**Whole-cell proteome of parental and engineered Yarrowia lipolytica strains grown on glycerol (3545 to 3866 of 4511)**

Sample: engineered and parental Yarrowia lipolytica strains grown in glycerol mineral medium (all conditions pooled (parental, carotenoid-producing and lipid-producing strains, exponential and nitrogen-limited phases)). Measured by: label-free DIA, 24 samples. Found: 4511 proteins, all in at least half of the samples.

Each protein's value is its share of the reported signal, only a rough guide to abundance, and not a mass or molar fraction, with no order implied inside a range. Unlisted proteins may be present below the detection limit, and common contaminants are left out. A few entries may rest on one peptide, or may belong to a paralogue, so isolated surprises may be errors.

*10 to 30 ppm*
gene_name,protein
AKR1,
ATG2,
ATP23,
B0I71DRAFT_100299,WD40-repeat-containing domain protein
B0I71DRAFT_10329,Inositolphosphorylceramide synthase subunit Kei1-domain-containing protein
B0I71DRAFT_113588,Metallo-dependent phosphatase-like protein
B0I71DRAFT_115503,Peptidase M20 dimerisation domain-containing protein
B0I71DRAFT_116130,Vps72/YL1 C-terminal domain-containing protein
B0I71DRAFT_116715,Amino acid permease/ SLC12A domain-containing protein
B0I71DRAFT_117476,Uncharacterized protein
B0I71DRAFT_121933,Telomere repeat binding factor-domain-containing protein
B0I71DRAFT_121955,WD40-repeat-containing domain protein
B0I71DRAFT_124718,RNA-polymerase II-associated protein 3-like C-terminal domain-containing protein
B0I71DRAFT_125747,DNA-directed RNA polymerase
B0I71DRAFT_126099,Triosephosphate isomerase
B0I71DRAFT_126115,Cyclic nucleotide-binding domain-containing protein
B0I71DRAFT_126116,Uncharacterized protein
B0I71DRAFT_126122,Protein SKT5
B0I71DRAFT_126129,PXA domain-domain-containing protein
B0I71DRAFT_126175,HotDog domain-containing protein
B0I71DRAFT_126194,Translin
B0I71DRAFT_126297,NEDD8-activating enzyme E1 catalytic subunit
B0I71DRAFT_126332,Alpha/Beta hydrolase protein
B0I71DRAFT_126339,Bola protein
B0I71DRAFT_126419,Smr domain-containing protein
B0I71DRAFT_126527,non-specific serine/threonine protein kinase
B0I71DRAFT_126543,Diphthine--ammonia ligase
B0I71DRAFT_126647,Uncharacterized protein
B0I71DRAFT_126684,Amidohydrolase-related domain-containing protein
B0I71DRAFT_126807,Uncharacterized protein
B0I71DRAFT_126814,polynucleotide adenylyltransferase
B0I71DRAFT_126874,Vacuolar ATPase assembly protein VMA22
B0I71DRAFT_126985,P-loop containing nucleoside triphosphate hydrolase protein
B0I71DRAFT_126999,Uncharacterized protein
B0I71DRAFT_127114,Hemolysin-III related-domain-containing protein
B0I71DRAFT_127386,ML-like domain-containing protein
B0I71DRAFT_127504,Alpha/Beta hydrolase protein
B0I71DRAFT_127660,N-acetyltransferase domain-containing protein
B0I71DRAFT_127673,Protein PAR32
B0I71DRAFT_127819,N-acetylglucosaminylphosphatidylinositol deacetylase
B0I71DRAFT_127820,"ATPase expression protein 2, mitochondrial"
B0I71DRAFT_128002,PAS domain-containing protein
B0I71DRAFT_128009,Uncharacterized protein
B0I71DRAFT_128054,Centromere kinetochore component CENP-T-domain-containing protein
B0I71DRAFT_128073,BRO domain-containing protein 1
B0I71DRAFT_128075,Uncharacterized protein
B0I71DRAFT_128125,Hemolysin-III related-domain-containing protein
B0I71DRAFT_128209,Mitochondrial carrier domain-containing protein
B0I71DRAFT_128239,Sorting assembly machinery subunit
B0I71DRAFT_128350,Uncharacterized protein
B0I71DRAFT_128452,Uncharacterized protein
B0I71DRAFT_128458,Uncharacterized protein
B0I71DRAFT_128516,Glucose inhibited division protein A-domain-containing protein
B0I71DRAFT_128554,Glycoside hydrolase superfamily
B0I71DRAFT_128576,Metallo-dependent phosphatase-like protein
B0I71DRAFT_128630,N-acetyltransferase domain-containing protein
B0I71DRAFT_128698,Ras family-domain-containing protein
B0I71DRAFT_128800,CCHC-type domain-containing protein
B0I71DRAFT_128817,JmjC domain-containing protein
B0I71DRAFT_128837,Mif2/CENP-C like-domain-containing protein
B0I71DRAFT_128908,Uncharacterized protein
B0I71DRAFT_128995,Tyrosine phosphatase family-domain-containing protein
B0I71DRAFT_129032,RING-type E3 ubiquitin transferase
B0I71DRAFT_129043,Uncharacterized protein
B0I71DRAFT_129131,Calcium-transporting ATPase
B0I71DRAFT_129215,Up-regulated during septation-domain-containing protein
B0I71DRAFT_129338,DNA primase large subunit
B0I71DRAFT_129375,PQ loop repeat-domain-containing protein
B0I71DRAFT_129382,BHLH domain-containing protein
B0I71DRAFT_129398,Uncharacterized protein
B0I71DRAFT_129532,Mso1 N-terminal domain-containing protein
B0I71DRAFT_129560,Uncharacterized protein
B0I71DRAFT_129613,Dilute domain-containing protein
B0I71DRAFT_129695,Mitochondrial import inner membrane translocase subunit
B0I71DRAFT_129752,Uncharacterized protein
B0I71DRAFT_129761,Mitochondrial carrier domain-containing protein
B0I71DRAFT_129942,Geranylgeranyl transferase type-1 subunit beta
B0I71DRAFT_129995,V-type proton ATPase subunit a
B0I71DRAFT_130002,Calcipressin-domain-containing protein
B0I71DRAFT_130082,NLI interacting factor-like phosphatase-domain-containing protein
B0I71DRAFT_130192,Uncharacterized protein
B0I71DRAFT_130219,P-loop containing nucleoside triphosphate hydrolase protein
B0I71DRAFT_130247,Putative serine esterase-domain-containing protein
B0I71DRAFT_130318,Armadillo-type protein
B0I71DRAFT_130333,Protein kinase domain-containing protein
B0I71DRAFT_130345,NAD-dependent epimerase/dehydratase domain-containing protein
B0I71DRAFT_130366,DNA-directed RNA polymerase III subunit RPC6
B0I71DRAFT_130441,Uncharacterized protein
B0I71DRAFT_130481,Endosomal/vacuolar adapter protein YPT35
B0I71DRAFT_130491,Uncharacterized protein
B0I71DRAFT_130532,non-specific serine/threonine protein kinase
B0I71DRAFT_130720,Arginase family-domain-containing protein
B0I71DRAFT_130747,TRAPP trafficking subunit Trs65-domain-containing protein
B0I71DRAFT_130833,Rrn9 domain-containing protein
B0I71DRAFT_130859,Ribonucleases P/MRP subunit Pop8-like domain-containing protein
B0I71DRAFT_130867,Rho-type GTPase-activating protein 1
B0I71DRAFT_130875,Uncharacterized protein
B0I71DRAFT_130969,Uncharacterized protein
B0I71DRAFT_131032,LIM-domain binding protein-domain-containing protein
B0I71DRAFT_131058,Calcium channel YVC1
B0I71DRAFT_131134,Mo25-like protein
B0I71DRAFT_131136,NADH:flavin oxidoreductase/NADH oxidase N-terminal domain-containing protein
B0I71DRAFT_131240,Endoplasmic reticulum-Golgi intermediate compartment protein
B0I71DRAFT_131467,RNB domain-containing protein
B0I71DRAFT_131524,GAF domain-like protein
B0I71DRAFT_131539,HotDog domain-containing protein
B0I71DRAFT_131560,Uncharacterized protein
B0I71DRAFT_131566,Amino acid permease-domain-containing protein
B0I71DRAFT_131597,Sodium/calcium exchanger protein-domain-containing protein
B0I71DRAFT_131624,Conserved oligomeric Golgi complex subunit 3
B0I71DRAFT_131710,RING-CH-type domain-containing protein
B0I71DRAFT_131758,F-box domain-containing protein
B0I71DRAFT_131786,rRNA adenine N(6)-methyltransferase
B0I71DRAFT_131862,Uncharacterized protein
B0I71DRAFT_131925,RRM domain-containing protein
B0I71DRAFT_132023,PH domain-containing protein
B0I71DRAFT_132054,non-specific serine/threonine protein kinase
B0I71DRAFT_132237,TRAPP II complex
B0I71DRAFT_132400,Uncharacterized protein
B0I71DRAFT_132587,Nuclear fragile X mental retardation-interacting protein 1-domain-containing protein
B0I71DRAFT_132656,RING-type E3 ubiquitin transferase
B0I71DRAFT_132708,"Rapamycin-insensitive companion of mTOR, N-term-domain-containing protein"
B0I71DRAFT_132711,Phospholipid-transporting ATPase
B0I71DRAFT_133067,Ataxin-10 homolog
B0I71DRAFT_133114,Uncharacterized protein
B0I71DRAFT_133126,Uncharacterized protein
B0I71DRAFT_133128,P-loop containing nucleoside triphosphate hydrolase protein
B0I71DRAFT_133187,Pro-apoptotic serine protease NMA111
B0I71DRAFT_133208,Actin family
B0I71DRAFT_133255,Uncharacterized protein
B0I71DRAFT_133264,Rpp20 subunit of nuclear RNase MRP and P-domain-containing protein
B0I71DRAFT_133290,Prefoldin subunit 4
B0I71DRAFT_133318,Beta-lactamase-like protein
B0I71DRAFT_133330,Mitochondrial carrier domain-containing protein
B0I71DRAFT_133481,Mu homology domain-containing protein
B0I71DRAFT_133482,4a-hydroxytetrahydrobiopterin dehydratase
B0I71DRAFT_133549,Uncharacterized protein
B0I71DRAFT_133623,Uncharacterized protein
B0I71DRAFT_133657,Fungal-specific transcription factor domain-domain-containing protein
B0I71DRAFT_133688,Uncharacterized protein
B0I71DRAFT_133713,RING-type domain-containing protein
B0I71DRAFT_133752,ER membrane protein complex subunit 2
B0I71DRAFT_133888,Uncharacterized protein
B0I71DRAFT_133914,"Alpha-1,3-glucosyltransferase"
B0I71DRAFT_134061,Magnesium transporter NIPA-domain-containing protein
B0I71DRAFT_134135,Bola protein
B0I71DRAFT_134179,Uncharacterized protein
B0I71DRAFT_134196,Condensin complex subunit 1
B0I71DRAFT_134352,Uncharacterized protein
B0I71DRAFT_134437,"CENP-Q, a CENPA-CAD centromere complex subunit-domain-containing protein"
B0I71DRAFT_134462,Rab-GTPase-TBC domain-containing protein
B0I71DRAFT_134648,Uncharacterized protein
B0I71DRAFT_134672,Spc7 kinetochore protein-domain-containing protein
B0I71DRAFT_134673,Uncharacterized protein
B0I71DRAFT_134696,JmjC domain-containing protein
B0I71DRAFT_134703,Uncharacterized protein
B0I71DRAFT_134704,Alpha/Beta hydrolase protein
B0I71DRAFT_134814,General substrate transporter
B0I71DRAFT_134816,Uncharacterized protein
B0I71DRAFT_134822,CRAL-TRIO domain-containing protein
B0I71DRAFT_134872,Uncharacterized protein
B0I71DRAFT_134917,Histidine phosphatase superfamily
B0I71DRAFT_134927,Acetyl-coenzyme A transporter 1
B0I71DRAFT_135003,Sphingolipid delta(4)-desaturase
B0I71DRAFT_135090,BTB domain-containing protein
B0I71DRAFT_135142,Uncharacterized protein
B0I71DRAFT_135208,F-box domain-containing protein
B0I71DRAFT_135236,WD40-repeat-containing domain protein
B0I71DRAFT_135251,UPF3 domain-containing protein
B0I71DRAFT_135349,Phosphatidic acid phosphatase type 2/haloperoxidase
B0I71DRAFT_135372,Gfd2/YDR514C-like C-terminal domain-containing protein
B0I71DRAFT_13542,Tom37 C-terminal domain-domain-containing protein
B0I71DRAFT_135438,Ubiquitin-conjugating enzyme E2-binding protein
B0I71DRAFT_135543,Glycine zipper 2TM domain-containing protein
B0I71DRAFT_135604,Thioredoxin-like protein
B0I71DRAFT_135611,Alpha N-terminal protein methyltransferase 1
B0I71DRAFT_135634,Metal ion transporter
B0I71DRAFT_135819,NmrA-like domain-containing protein
B0I71DRAFT_135966,Uncharacterized protein
B0I71DRAFT_135968,Dolichyl-diphosphooligosaccharide-protein glycosyltransferase subunit OST5
B0I71DRAFT_135995,Uncharacterized protein
B0I71DRAFT_136040,Uncharacterized protein
B0I71DRAFT_136058,Uncharacterized protein
B0I71DRAFT_136063,Uncharacterized protein
B0I71DRAFT_136072,Alpha/Beta hydrolase protein
B0I71DRAFT_136126,Prefoldin alpha-like protein
B0I71DRAFT_136129,PHD-type domain-containing protein
B0I71DRAFT_136136,FAD synthase
B0I71DRAFT_136199,AMP-dependent synthetase/ligase domain-containing protein
B0I71DRAFT_136216,Nuclear movement protein nudC
B0I71DRAFT_136235,Kinesin-like protein
B0I71DRAFT_136425,F-box domain-containing protein
B0I71DRAFT_136525,Acyl-CoA N-acyltransferase
B0I71DRAFT_136564,NADH:flavin oxidoreductase/NADH oxidase N-terminal domain-containing protein
B0I71DRAFT_136572,Uncharacterized protein
B0I71DRAFT_136632,Cytochrome B pre-mRNA-processing protein 6
B0I71DRAFT_136657,NADH dehydrogenase [ubiquinone] 1 alpha subcomplex assembly factor 3
B0I71DRAFT_136905,Organic solute transporter Ostalpha-domain-containing protein
B0I71DRAFT_136907,G10 protein
B0I71DRAFT_136989,DNA repair protein endonuclease SAE2/CtIP C-terminus-domain-containing protein
B0I71DRAFT_136993,Uncharacterized protein
B0I71DRAFT_137012,Protein SKT5
B0I71DRAFT_137064,Uncharacterized protein
B0I71DRAFT_137116,SP-RING-type domain-containing protein
B0I71DRAFT_137163,Ribosomal lysine N-methyltransferase 5
B0I71DRAFT_137180,Uncharacterized protein
B0I71DRAFT_137322,RRM domain-containing protein
B0I71DRAFT_146879,Putative mitochondrial carrier protein PET8
B0I71DRAFT_147080,Uncharacterized protein
B0I71DRAFT_148503,Ribonuclease H-like domain-containing protein
B0I71DRAFT_15423,2'-phosphotransferase
B0I71DRAFT_156397,DUF7719 domain-containing protein
B0I71DRAFT_156906,mitogen-activated protein kinase kinase
B0I71DRAFT_157493,ferric-chelate reductase (NADPH)
B0I71DRAFT_158959,C2H2-type domain-containing protein
B0I71DRAFT_158996,Origin recognition complex subunit 5 C-terminus-domain-containing protein
B0I71DRAFT_159315,Asp/Glu/hydantoin racemase
B0I71DRAFT_159995,Uncharacterized protein
B0I71DRAFT_160566,WD40-repeat-containing domain protein
B0I71DRAFT_160938,Uncharacterized protein
B0I71DRAFT_162500,Uncharacterized protein
B0I71DRAFT_167250,Lysophospholipase
B0I71DRAFT_168909,Flavo protein
B0I71DRAFT_168932,Kinase-like domain-containing protein
B0I71DRAFT_169669,Cytochrome P450
B0I71DRAFT_170583,Ras guanine nucleotide exchange factor domain-containing protein
B0I71DRAFT_171165,Protein arginine N-methyltransferase
B0I71DRAFT_171257,Uncharacterized protein
B0I71DRAFT_171782,Protein TMA23
B0I71DRAFT_172020,SPX domain-domain-containing protein
B0I71DRAFT_173544,SNF2 family N-terminal domain-domain-containing protein
B0I71DRAFT_173893,INO80 complex subunit 3 N-terminal domain-containing protein
B0I71DRAFT_175217,AP-3 complex subunit delta
B0I71DRAFT_175429,Uncharacterized protein
B0I71DRAFT_177135,RAVE protein 1 C terminal-domain-containing protein
B0I71DRAFT_22555,Glycerophosphocholine acyltransferase 1
B0I71DRAFT_24038,Auxin efflux carrier
B0I71DRAFT_25151,Uncharacterized protein
B0I71DRAFT_28171,Glutathione hydrolase
B0I71DRAFT_35255,Uncharacterized protein
B0I71DRAFT_36010,Uncharacterized protein
B0I71DRAFT_36882,Altered inheritance of mitochondria protein 32
B0I71DRAFT_37378,Mob1/phocein
B0I71DRAFT_38130,PXA domain-domain-containing protein
B0I71DRAFT_39404,Aspartic peptidase domain-containing protein
B0I71DRAFT_40413,Uncharacterized protein
B0I71DRAFT_42113,Uncharacterized protein
B0I71DRAFT_44869,Mob1/phocein
B0I71DRAFT_45155,WD40-repeat-containing domain protein
B0I71DRAFT_46416,N-alpha-acetyltransferase 40
B0I71DRAFT_6404,Copper-fist domain-containing protein
B0I71DRAFT_648,Inosine/uridine-preferring nucleoside hydrolase domain-containing protein
B0I71DRAFT_66996,Uncharacterized protein
B0I71DRAFT_79146,Cell wall protein
B0I71DRAFT_8080,F-box domain-containing protein
B0I71DRAFT_84615,Alcohol acetyltransferase
B0I71DRAFT_89453,Uncharacterized protein
B0I71DRAFT_92319,5'-deoxynucleotidase
B0I71DRAFT_9234,Transcription initiation factor TFIID subunit 11
B0I71DRAFT_9383,Uncharacterized protein
B0I71DRAFT_94111,SAC3/GANP/Nin1/mts3/eIF-3 p25 family-domain-containing protein
B0I71DRAFT_96267,"Metalloenzyme, LuxS/M16 peptidase-like protein"
CBP4,
CLF1,
CYM1,
DOT1,
EPL1,
GRC3,
GWT1,
IPK1,
LPE10,
MCD4,
MDM10,
NST1,
NUT1,
PAC1,
PAN2,
PEX10,
PPM1,
PPM2,
PSD2,
RRD2,
RSA3,
SET5,
SHE3,
SHE9,
SLT11,
SSU72,
UBC2,
YALI0F17028g,pH-response regulator protein palC
YALI0_A02200g,YALI0A02200p
YALI0_A20350g,triacylglycerol lipase
YALI0_B21868g,YALI0B21868p
YALI0_C03784g,Ribonuclease P protein subunit
YALI0_C05038g,YALI0C05038p
YALI0_C10516g,YALI0C10516p
YALI0_C11627g,YALI0C11627p
YALI0_C15653g,peptidylprolyl isomerase
YALI0_C22506g,YALI0C22506p
YALI0_D17094g,Proteasome assembly chaperone 1
YALI0_D18436g,YALI0D18436p
YALI0_D23903g,YALI0D23903p
YALI0_E09977g,YALI0E09977p
YALI0_E13596g,YALI0E13596p
YALI0_E17193g,Structural maintenance of chromosomes protein 5
YALI0_E29447g,YALI0E29447p
YALI0_E33671g,YALI0E33671p
YALI0_F00968g,YALI0F00968p
YALI0_F10945g,YALI0F10945p
YALI0_F22715g,YALI0F22715p
YALI0_F31251g,YALI0F31251p
YALI0_F31647g,YALI0F31647p
YALI1_A03029g,Uncharacterized protein
YALI1_C11521g,Calcineurin-like phosphoesterase domain-containing protein
YALI1_C12845g,Sin3 binding protein-domain-containing protein
YALI1_C21401g,PIN domain-containing protein
YALI1_E18895g,Dymeclin
YALI1_E22961g,Iron-sulfur assembly protein 1
YALI1_E34870g,Ribosomal protein
YALI1_F15265g,Seipin
YALI1_F28943g,Elongator complex protein 4
YALI1_F29540g,SEC7 domain-containing protein